EIF5AL1 Eukaryotic translation initiation factor 5A-1-like in Homo sapiens [Q6IS14]

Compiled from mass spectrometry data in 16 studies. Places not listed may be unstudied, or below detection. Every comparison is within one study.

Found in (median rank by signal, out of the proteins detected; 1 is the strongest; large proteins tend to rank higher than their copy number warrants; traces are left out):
• ACH-3P cells; #62 of 2600 (1 study)
• aortic smooth muscle cells; #96 of 5300 (1 study)
• Caki-1 cells; #150 of 2200 (1 study)
• 786-O cells; #150 of 1600 (1 study)
• OCI cells; #350 of 2900 (1 study)
• C-33 A cells; #260 of 1400 (1 study)
• MO3.13 cells; #340 of 1700 (2 studies, 320 to 360)
• SiHa cells; #360 of 1400 (1 study)
• spleen; #890 of 3200 (1 study)
• right atrium; #1700 of 5300 (1 study)
• left atrium; #2100 of 5300 (1 study)

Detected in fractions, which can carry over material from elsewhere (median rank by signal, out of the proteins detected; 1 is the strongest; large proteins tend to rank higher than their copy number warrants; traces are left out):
• HEK293 cells, soluble fraction; #160 of 4300 (1 study)
• MDA-MB-231 cells, extracellular vesicles; #190 of 1600 (2 studies, 78 to 290)
• fibroblasts, virions (human cytomegalovirus with Homo sapiens); #98 of 400 (1 study)
• MDA-MB-231 cells, mitochondria; #300 of 2100 (1 study)
• K562 cells, lysosomal insoluble fraction; #430 of 3600 (1 study)
• T47D cells, mitochondria; #490 of 2100 (1 study)
• K562 cells, lysosomes; #980 of 3700 (1 study)

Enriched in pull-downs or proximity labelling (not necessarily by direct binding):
• ERα BAR vs no-primary-antibody control [BAR pull-downs from human MCF7 cells]: 7x (n=3)